## RAB3C – Ras-related protein Rab-3C, Bos taurus

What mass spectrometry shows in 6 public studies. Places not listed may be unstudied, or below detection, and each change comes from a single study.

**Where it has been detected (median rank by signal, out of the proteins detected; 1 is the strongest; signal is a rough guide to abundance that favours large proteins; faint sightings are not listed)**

• arcuate nucleus | no. 450 of 4300 (1 study)
• 4-6 cell embryo | no. 550 of 1600 (1 study)
• embryo | no. 560 of 1700 (1 study)
• 8-12 cell embryo | no. 620 of 1600 (1 study)
• cerebral cortex | no. 700 of 1200 (1 study)
• anterior pituitary | no. 1800 of 3800 (1 study)

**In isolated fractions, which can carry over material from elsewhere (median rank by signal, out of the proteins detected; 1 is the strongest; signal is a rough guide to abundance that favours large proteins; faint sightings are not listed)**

• rod outer segments, membranes | no. 290 of 2900 (1 study)